Effect of myriocin on paw skin sphingolipids in mice on a serine/glycine-free high fat diet

Male C57BL/6J mice on a serine/glycine-free high fat diet for 24 weeks were injected with myriocin (0.3 mg/kg every other day) or vehicle. Paw skin sphingolipids were then measured by targeted LC-MS/MS. Myriocin inhibits serine-palmitoyltransferase, the first step of de novo sphingolipid synthesis. This enzyme makes both canonical sphingolipids and, when serine is low, 1-deoxysphingolipids.

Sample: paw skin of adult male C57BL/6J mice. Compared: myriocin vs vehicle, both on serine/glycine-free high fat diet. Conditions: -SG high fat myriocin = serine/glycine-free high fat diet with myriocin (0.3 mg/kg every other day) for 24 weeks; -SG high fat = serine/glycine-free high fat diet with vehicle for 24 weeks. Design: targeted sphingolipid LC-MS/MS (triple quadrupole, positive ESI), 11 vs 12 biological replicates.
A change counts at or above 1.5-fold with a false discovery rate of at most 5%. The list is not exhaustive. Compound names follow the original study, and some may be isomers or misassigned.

Of 47 compounds compared, none was higher and 3 lower in “-SG high fat myriocin” than in “-SG high fat”.

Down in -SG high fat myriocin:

| Compound | Factor | Same direction in |
| --- | --- | --- |
| Cer 18:1;O2/18:0 | 1.9x | 10/11 |
| Cer 18:1;O2/24:1 | 1.8x | 10/11 |
| Cer 18:0;O/18:0 | 1.5x | 11/11 |

Two canonical ceramides (Cer 18:1;O2/18:0 and Cer 18:1;O2/24:1) and the 1-deoxydihydroceramide Cer 18:0;O/18:0 are lower with myriocin. This fits reduced flux through serine-palmitoyltransferase. Most other species do not pass the threshold for change at this dose.